# CHLRE_08g372950v5 – 4-hydroxy-3-methylbut-2-enyl diphosphate reductase, Chlamydomonas reinhardtii

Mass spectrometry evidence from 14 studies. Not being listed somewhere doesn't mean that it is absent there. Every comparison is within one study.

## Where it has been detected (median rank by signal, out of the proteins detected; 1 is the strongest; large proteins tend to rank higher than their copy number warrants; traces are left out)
- cultured cells — rank 470 of 2600 (12 studies, middle half 390 to 600)

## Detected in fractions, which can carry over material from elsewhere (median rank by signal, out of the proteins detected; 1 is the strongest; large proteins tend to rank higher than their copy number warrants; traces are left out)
- cultured cells, membranes — rank 440 of 1800 (1 study)

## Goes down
- Chlamydomonas reinhardtii CC-4349 cells grown photoautotrophically; very low CO2 (24 h) vs high CO2, in wild type: 1.6× (n=6)
- Chlamydomonas reinhardtii CC-4349 cells grown photoautotrophically; very low CO2 (24 h) vs high CO2, in CP12 deletion mutant: 1.7× (n=6)

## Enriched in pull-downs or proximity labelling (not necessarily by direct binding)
- anti-HA pull-downs of plastid ribosomes (uL5c-HA) from Chlamydomonas reinhardtii CC-1690 cells vs anti-HA pull-downs from Chlamydomonas reinhardtii CC-1690 cells without HA-tagged protein; uL5c-HA pull-down vs untagged control, both at 25 °C: 13× (n=3)
- anti-HA pull-downs of plastid ribosomes (uL5c-HA) from Chlamydomonas reinhardtii CC-1690 cells vs anti-HA pull-downs from Chlamydomonas reinhardtii CC-1690 cells without HA-tagged protein; uL5c-HA pull-down vs untagged control, both after 15 min at 40 °C: 7.9× (n=3)
- anti-HA pull-downs of plastid ribosomes (uL5c-HA) from Chlamydomonas reinhardtii CC-1690 cells vs anti-HA pull-downs from Chlamydomonas reinhardtii CC-1690 cells without HA-tagged protein; uL5c-HA pull-down vs untagged control, both after 180 min at 40 °C: 24× (n=3)